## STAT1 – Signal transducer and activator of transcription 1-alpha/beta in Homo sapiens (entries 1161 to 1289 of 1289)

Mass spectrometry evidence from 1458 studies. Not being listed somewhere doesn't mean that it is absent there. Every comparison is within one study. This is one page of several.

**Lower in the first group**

- human Ff-I01 iPSCs differentiated into hepatocyte-like cells in 2D culture; day 11 of differentiation vs day 0 iPSCs: 2.1x (n=3)
- human Ff-I01 iPSCs differentiated into hepatocyte-like cells in 2D culture; day 13 of differentiation vs day 0 iPSCs: 2.4x (n=3)
- human Ff-I01 iPSCs differentiated into hepatocyte-like cells in 2D culture; day 17 of differentiation vs day 0 iPSCs: 3.9x (n=2)
- human JeKo-1 mantle cell lymphoma cells with CRISPR activation; RNF19B activation vs non-targeting control: 2x (n=3)
- human K029A melanoma cells; chronic BRAF-inhibitor resistant vs parental, both DMSO-treated: 2.1x (n=3)
- NP-40-soluble proteins of human K562 cells; heat shock (2 h recovery) vs mock shock: 1.4x (n=3)
- NP-40-soluble proteins of human K562 cells; heat shock (3 h recovery) vs mock shock: 1.4x (n=3)
- culture medium of human kidney PDGFRβ+ mesenchymal cells; TGF-β1 (72 h) vs untreated: 1.4x (n=3)
- human LUHMES cells differentiated towards neurons in culture; day 15 of differentiation vs day 0, wild type: 3x (n=3)
- human macrophages cultured on type I collagen; M2a vs M1 polarization, both in 2D culture: 7.7x (n=2)
- human macrophages cultured on type I collagen; M2a vs M1 polarization, both in 3D collagen gel: 9.7x (n=2)
- human MCF7 breast cancer cells; co-culture with MDA-MB-231 cells (24 h, Transwell) vs culture alone: 1.4x (n=3)
- human MCF7 breast cancer cells; long-term estrogen-deprived (LTED) vs parental, both serum-starved and unstimulated: 1.9x (n=3)
- human MCF7 breast cancer cells; tamoxifen-resistant (TAMR) vs parental, both serum-starved and unstimulated: 2.3x (n=3)
- human MCF7 breast cancer cells; long-term estrogen-deprived (LTED) cells in their own estrogen-free medium vs parental cells in normal medium: 2.2x (n=3)
- human MCF7 breast cancer cells; tamoxifen-resistant (TAMR) cells with 4-hydroxytamoxifen vs parental cells in normal medium: 2x (n=3)
- human MCF7 breast cancer cells; long-term estrogen deprivation vs parental regular medium: 2.3x (n=3)
- WHO grade I meningioma tumour tissue from patients; formalin-fixed paraffin-embedded vs fresh frozen preservation: 1.7x (n=8)
- primary human monocyte-derived macrophages differentiated in vitro from blood CD14+ monocytes; M2c (M-CSF, then IL-10) vs M1 (GM-CSF, then LPS and IFN-γ): 2.7x (n=4)
- pancreatic cells differentiated in vitro from human embryonic stem cell line HUES8; day 59 duct-like organoids vs day 13 pancreatic progenitors: 2.7x (n=3)
- human SH-SY5Y neuroblastoma cells; heterozygous USP7 knockout vs wild type, differentiated: 1.7x (n=3)
- skin tape strips from adults with moderate-to-severe atopic dermatitis, abrocitinib arm; abrocitinib 4 weeks vs before treatment, lesional skin: 1.9x (n=11)
- formalin-fixed paraffin-embedded soft tissue sarcoma tumours from patients; synovial sarcoma vs undifferentiated pleomorphic sarcoma: 1.7x (n=8)
- in vitro stimulated primary human T cells; chronic vs acute stimulation at day 6: 2.9x (n=3)
- in vitro stimulated primary human T cells; chronic vs acute stimulation at day 8: 2.5x (n=3)
- human T-5H-FC#1 myxoid liposarcoma model cells transduced with lentiviral shRNA, grown as adherent monolayer cultures; GPX1 shRNA knockdown vs non-targeting control shRNA: 2.3x (n=3)
- formalin-fixed paraffin-embedded testis biopsies from men with azoospermia; Sertoli cell only syndrome vs obstructive azoospermia with normal spermatogenesis: 1.8x (n=9)
- PMA-differentiated human THP-1 macrophages stimulated with LPS and IFNγ for 3 h; 2-bromopalmitate vs DMSO vehicle: 1.7x (n=3)
- PMA-differentiated human THP-1 macrophages vs human THP-1 cells; PMA-differentiated M0 macrophages vs undifferentiated THP-1 monocytes: 1.9x (n=3)
- chromatin fraction of human U2OS cells; H2O2 (60 min) vs untreated: 2x (n=4)
- primary human umbilical vein endothelial cells (HUVEC); 1 mM glyoxal (48 h) vs untreated: 2.4x (n=4)
- primary human umbilical vein endothelial cells (HUVEC) cultured in vitro; 1 mM glyoxal (48 h) vs untreated: 1.8x (n=4)
- human UM-Chor1 chordoma cells expressing Cas9; TBXT-inhibiting DARPin D4 vs control DARPin E3_5, both with non-targeting sgRNA: 3.7x (n=3)
- human UM-Chor1 chordoma cells expressing Cas9; TBXT-inhibiting DARPin D4 vs control DARPin E3_5, both with IGFBP3 knockout: 2.2x (n=3)
- tissue-engineered human veins; reconditioning with whole blood vs decellularized: 1.4x (n=15)
- human WaGa Merkel cell carcinoma cells; TA shRNA knockdown vs no knockdown, both with doxycycline for 9 days: 1.6x (n=3)

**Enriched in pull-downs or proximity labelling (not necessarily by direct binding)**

- neutravidin pull-downs of biotinylated proteins from human adipocytes differentiated in culture from adipose-derived progenitor cells; PLIN1-APEX2 labeling vs negative control without H2O2, both with forskolin: 6.8x (n=3)
- streptavidin pull-downs of biotinylated proteins from human Flp-In T-REx 293 cells expressing FLAG-TurboID constructs; FLAG-TurboID-UPF1 vs FLAG-TurboID alone, in SMG7 knockout cells with SMG5 knockdown: quantified only in UPF1 KO+SMG5 KD (n=3)
- anti-V5 nanobody pull-downs from Toxoplasma gondii ME49-infected human foreskin fibroblasts; V5-MOSPD2 pull-down vs untagged control pull-down: quantified only in V5-MOSPD2 bait (n=2)
- biotinylated DNA pull-downs from nuclear extracts of human glioblastoma stem cells; IQGAP3 promoter region 1 DNA pull-down vs control pull-down: quantified only in promoter region 1 (n=2)
- biotinylated DNA pull-downs from nuclear extracts of human glioblastoma stem cells; IQGAP3 promoter region 2 DNA pull-down vs control pull-down: quantified only in promoter region 2 (n=2)
- immunoprecipitates from human HCT116 colon carcinoma cells; anti-p62 immunoprecipitation vs IgG control, trisomy 13 cells with bafilomycin A1: quantified only in 13/3 p62 BafA1 (n=4)
- GFP-Trap pull-downs from human HEK-293 T-REx Flp-In cells; GFP-METTL9 pull-down vs GFP alone: 6.6x (n=3)
- streptavidin pull-downs of biotinylated proteins from human HEK293 Flp-In T-REx cells carrying BirA*-FLAG-HDLBP; BirA*-FLAG-HDLBP induced (doxycycline) vs uninduced, both with biotin: 4.4x (n=2)
- anti-AGT immunoprecipitates from human HEK293 cells; AGT-Mi-expressing cells vs untransfected cells, anti-AGT pull-down: 6x (n=3)
- human 293T cells expressing APEX2 alone or APEX2-tagged ER exit site components; APEX2-SEC13 vs APEX2 alone, in TECPR2 mutant cells: quantified only in MUT SEC13 (n=4)
- anti-FLAG pull-downs from human HEK293T cells; full-length MAVS-FLAG pull-down vs eDHFR-FLAG control: quantified only in MAVS full-length (n=3)
- streptavidin pull-downs of biotinylated proteins from human HEK293T cells expressing miniTurbo fusions; ZNF746 miniTurbo pull-down (DMSO) vs NLS-miniTurbo control: quantified only in ZNF746 DMSO (n=3)
- Strep-Tactin pull-downs from human HEK293T cells; AKAP2 pull-down vs empty vector pull-down: 2.1x (n=3)
- pull-downs from human HEK293T cells; SAD P protein S179P mutant pull-down vs negative control pull-down: 9.4x (n=3)
- streptavidin pull-downs from methanol-fixed human HEK293T cells expressing profilin 1 variants, labelled in trans with antibody-APEX2; SunTag-tagged PFN1 G118V vs untagged PFN1 G118V: 2.8x (n=3)
- streptavidin pull-downs with biotinylated monobodies from human K562 cell lysate; D-DAM21 pull-down vs L-DAM21 pull-down: 2.1x (n=3)
- BioID streptavidin pull-downs from human LN229 glioblastoma cells; AXL-BirA-HA pull-down vs BirA-HA alone, both not stimulated: quantified only in AXL bait (n=3)
- BioID streptavidin pull-downs from human LN229 glioblastoma cells; AXL-BirA-HA pull-down vs BirA-HA alone, both stimulated with GAS6: 10x (n=3)
- RIME pull-downs from human LNCaP prostate cancer cells; ARNTL pull-down vs IgG, cells in FBS: 2.5x (n=4)
- RIME pull-downs from human LNCaP prostate cancer cells; ARNTL pull-down vs IgG, cells treated with enzalutamide for 48 h: 2.7x (n=4)
- RIME pull-downs from human MCF-7 cells; TRIM24 pull-down vs IgG: 3.1x (n=4)
- anti-FLAG pull-downs from human MDA-MB-231 cells; Flag-UBL3 pull-down vs Flag empty vector: 5.7x (n=3)
- anti-FLAG pull-downs from human MDA-MB-231 cells; Flag-UBL3 pull-down vs Flag-UBL3 C113/114A mutant pull-down: 7.7x (n=3)
- streptavidin pull-downs of biotinylated proteins from human MRC-5/hTERT lung fibroblasts expressing TurboID fusions; IFNAR1-TurboID vs Lyn11-GFP-TurboID, both with IFN-α2 for 60 min: 6.2x (n=3)
- streptavidin pull-downs of biotinylated proteins from human MRC-5/hTERT lung fibroblasts expressing TurboID fusions; IFNAR2-TurboID vs Lyn11-GFP-TurboID, no IFN-α2: 15x (n=3)
- streptavidin pull-downs of biotinylated proteins from human MRC-5/hTERT lung fibroblasts expressing TurboID fusions; IFNAR2-TurboID vs Lyn11-GFP-TurboID, both with IFN-α2 for 20 min: 16x (n=3)
- streptavidin pull-downs of biotinylated proteins from human MRC-5/hTERT lung fibroblasts expressing TurboID fusions; IFNAR2-TurboID vs Lyn11-GFP-TurboID, both with IFN-α2 for 60 min: 15x (n=3); this study has 10 more such comparisons
- anti-HSP27 immunoprecipitations from human PC-3 prostate cancer cells; HSP27 immunoprecipitation vs beads-only control: 2.1x (n=3)
- streptavidin pull-downs from human SH-SY5Y cells stably expressing myc-APEX2-CCNF; APEX2-CCNF biotinylation with biotin-phenol vs without biotin-phenol: 4.5x (n=3)
- biotin-neutravidin enrichments of photo-crosslinked, clicked proteins from human SJSA-1 osteosarcoma cells; probe PP-2 vs parent compound without probe: quantified only in probe (n=4)
- pull-downs from human primary CD4+ T cells differentiated in culture into Th17 cells; anti-phospho-STAT3 (Y705) pull-down vs IgG control pull-down, scrambled siRNA: quantified only in Scrambled pSTAT3 (n=4)
- anti-telomere-factor ChIP pull-downs of crosslinked chromatin from human U2OS cells; ZBTB48 ChIP vs IgG ChIP: 18x (n=4)

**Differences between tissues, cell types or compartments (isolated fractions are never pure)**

- Homo sapiens; embryonal carcinoma cells vs foreskin fibroblasts: 2x lower (n=3)
- Homo sapiens ascites; EV-rich SEC fraction vs bulk protein SEC fraction: 13x higher (n=12)
- extracellular vesicles isolated by density gradient from postmortem brain tissue of individuals with Alzheimer's disease; density fraction 4 (endo-lysosomal-enriched EVs) vs fraction 1 (plasma membrane-enriched EVs): 2.8x higher (n=8)
- Homo sapiens culture medium; CAF secretome vs colorectal cancer cell secretome: 1.4x higher (n=9)
- Homo sapiens CD4+ T cells; nucleus vs cytosol, resting cells: 5x lower (n=3)
- Homo sapiens CD4+ T cells; membrane/organelle fraction vs cytosol, resting cells: 3.3x lower (n=3)
- Homo sapiens; CD8+ T cells vs B cells: 2.9x higher (n=4)
- Homo sapiens cultured cells; nucleus vs cytoplasm in mock-infected cells: 16x lower (n=4)
- Homo sapiens; embryonic stem cells vs foreskin fibroblasts: 2.4x lower (n=3)
- Homo sapiens; fibroblasts vs embryonic stem cells: 1.8x higher (n=3)
- Homo sapiens; fibroblasts vs iPSCs: 4.3x higher (n=3)
- Homo sapiens; foreskin fibroblasts vs H9 embryonic stem cells: 2x higher (n=3)
- Homo sapiens; foreskin fibroblasts vs HS980 embryonic stem cells: 2.5x higher (n=3)
- Homo sapiens foreskin fibroblasts; nuclear vs cytoplasmic fraction, mock-infected: 5.7x lower (n=3)
- Homo sapiens plasma membrane; HBMEC/ciB vs hCMEC/D3 plasma membrane: 3.2x higher (n=3)
- Homo sapiens; immortalized HCMEC/D3 cells vs primary HBMVEC: 1.6x higher (n=3)
- Homo sapiens; HCT116 vs HCT15 cells, both with BSA vehicle: 1.6x lower (n=6)
- Homo sapiens HEK293F cells; nuclear fraction vs cytoplasmic fraction: 2.1x lower (n=4)
- Homo sapiens; hepatic stellate cells vs hepatocytes: 3.9x higher (n=3)
- Homo sapiens; HT-29 cells vs iPSCs: 1.6x higher (n=3)
- Homo sapiens; Huh-7 Lunet hepatoma cells vs HEK293 cells: 2.4x higher (n=4)
- Homo sapiens; HUVECs vs iPSCs: 4x higher (n=3)
- Homo sapiens; KURAMOCHI vs OVSAHO cells: 3.9x higher (n=6)
- Homo sapiens; KURAMOCHI vs NIHOVCAR3 cells: 4.6x higher (n=6)
- Homo sapiens; KURAMOCHI vs CAOV3 cells: 1.7x higher (n=6)
- Homo sapiens; MCF-7 vs HEK293 cells: 2.9x higher (n=3)
- extracellular vesicles from human MDA-MB-231 breast cancer cells; MoVes vs small EVs: 1.6x lower (n=3)
- Homo sapiens; monocytes vs CD8+ T cells: 1.8x lower (n=4)
- human neural stem cells; nucleus vs whole cell input: 3.5x lower (n=4)
- human neural stem cells; nucleus vs cytosol: 4.6x lower (n=4)
- Homo sapiens; hSYN1::dTomato+ neurons vs SOX2::EGFP+ progenitors at day 40: 1.8x lower (n=3)
- Homo sapiens; hSYN1::dTomato+ neurons vs SOX2::EGFP+ progenitors at day 60: 2x lower (n=3)
- Homo sapiens; hSYN1::dTomato+ neurons vs SOX2::EGFP+ progenitors at day 90: 2x lower (n=3)
- Homo sapiens; hSYN1::dTomato+ neurons vs SOX2::EGFP+ progenitors at day 120: 2.1x lower (n=3)
- Homo sapiens; PC3 vs 22RV1 cells, both vehicle controls in full medium: 4.2x higher (n=2)
- Homo sapiens cell surface; RS4;11 B-ALL cells vs EBV B lymphoblastoid cells: 20x lower (n=3)
- Homo sapiens; SCC-25 cells vs HSC-6 cells: 3.7x higher (n=3)

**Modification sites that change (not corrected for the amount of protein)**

- K379 acetylation (P42224): human JJN3 multiple myeloma cells; KANSL2 knockout vs wild type: 1.4x lower (n=4)
- K544 GlyGly(K) remnant of ubiquitin and ISG15 conjugation (P42224): lipid droplets isolated from oleic acid-treated, Mycobacterium tuberculosis-infected human THP-1 macrophages; ISG15 knockdown vs control: quantified only in Control (n=3)
- S532 phosphorylation (P42224): human NCI-H358 lung cancer cells; MRTX1257 (72 h) vs DMSO: 1.5x lower (n=4)
- S532 phosphorylation (P42224): human pancreatic ductal adenocarcinoma cells; copanlisib (24 h) vs vehicle control (24 h): 1.8x higher (n=3)
- S532 phosphorylation (P42224): human pancreatic ductal adenocarcinoma cells; copanlisib plus subasumstat (24 h) vs vehicle control (24 h): 1.8x higher (n=3)
- S640 phosphorylation (P42224): human ML-1 cells; 10% serum (10 min) vs untreated: 14x lower (n=4)
- S708 phosphorylation (P42224): human ML-1 cells; 10% serum (10 min) vs untreated: 2x higher (n=4)
- S727 phosphorylation (P42224): human A549-ACE2 cells; SARS-CoV-2 infection (24 h) vs mock: 2.9x higher (n=3)
- S727 phosphorylation (P42224): human BL-2 Burkitt lymphoma cells; 30 min anti-IgM stimulation vs unstimulated, both with DMSO solvent: 1.4x higher (n=2)
- S727 phosphorylation (P42224): washed blood platelets from healthy adult volunteers; CRP-XL (10 µg/ml, 5 min) vs resting: 2.4x higher (n=5)
- S727 phosphorylation (P42224): human cardiac myocytes (HCM) in culture; 10% serum (10 min) vs untreated: 2.8x higher (n=4)
- S727 phosphorylation (P42224): human DLD-1 cells; 10% serum (10 min) vs untreated: 1.7x higher (n=4)
- S727 phosphorylation (P42224): human H1944 lung adenocarcinoma cells grown after hormone deprivation; hydrocortisone (2.75 µM, 48 h) vs vehicle: 3x lower (n=3)
- S727 phosphorylation (P42224): human MCF7 breast cancer cells; long-term oestrogen deprivation (LTED) vs estradiol-supplemented wild type: 6.2x lower (n=3)
- S727 phosphorylation (P42224): human retinal pigment epithelial cells; USP7 inhibitor (2 h) vs untreated: 1.5x higher (n=3)
- S727 phosphorylation (P42224): human retinal pigment epithelial cells; USP7 inhibitor (4 h) vs untreated: 1.6x higher (n=2)
- S727 phosphorylation (P42224): CMAS knockout THP-1 macrophages stimulated with LPS; lipid-tethered Siglec-9 glycopolypeptide vs vehicle, both with LPS for 5 min: 1.9x higher (n=3)
- S740 phosphorylation (P42224): human cardiac myocytes (HCM) in culture; 10% serum (10 min) vs untreated: 3.3x lower (n=4)
- Y701 tyrosine phosphorylation (P42224): human DOHH2 B-cell lymphoma cells; CSK inhibitor (15 min) vs DMSO: 1.8x lower (n=3)
- Y701 tyrosine phosphorylation (P42224): human DOHH2 B-cell lymphoma cells; CSK inhibitor (120 min) vs DMSO: 2.5x lower (n=3)
- Y701 tyrosine phosphorylation (P42224): human HBL1 B-cell lymphoma cells; CSK inhibitor (15 min) vs DMSO: 1.9x lower (n=3)
- Y701 tyrosine phosphorylation (P42224): human HBL1 B-cell lymphoma cells; CSK inhibitor (120 min) vs DMSO: 2.1x lower (n=3)
- Y701 phosphotyrosine (pY-IP enriched phosphorylation) (P42224): human MV4-11 leukemia cells; 10000 nM midostaurin vs vehicle: 2.8x lower (n=2)
- Y701 tyrosine phosphorylation (P42224): human TMD8 B-cell lymphoma cells; CSK inhibitor (120 min) vs DMSO: 1.9x lower (n=3)